Title: HARS (Histidine--tRNA ligase, cytoplasmic) in Homo sapiens

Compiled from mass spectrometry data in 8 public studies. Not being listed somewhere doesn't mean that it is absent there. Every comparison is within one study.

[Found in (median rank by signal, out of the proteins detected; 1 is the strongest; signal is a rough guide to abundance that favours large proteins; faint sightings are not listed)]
* MEL202 R625G-DEG cells  #350 of 7900 (1 study)
* brain microvascular endothelial cells  #310 of 4400 (2 studies, 270 to 340)
* ReN-derived astrocytes  #510 of 2300 (1 study)
* BeWo b30 cells  #840 of 4000 (1 study)
* iris  #1100 of 2800 (1 study)

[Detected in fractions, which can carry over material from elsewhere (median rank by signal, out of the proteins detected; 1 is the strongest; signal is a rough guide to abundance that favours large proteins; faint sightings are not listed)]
* brain microvascular endothelial cells, extracellular vesicles  #140 of 2900 (1 study)
* HBEC34-KT cells, culture medium  #370 of 1400 (1 study)

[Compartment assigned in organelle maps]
* cytosol  NCI-H1568 cells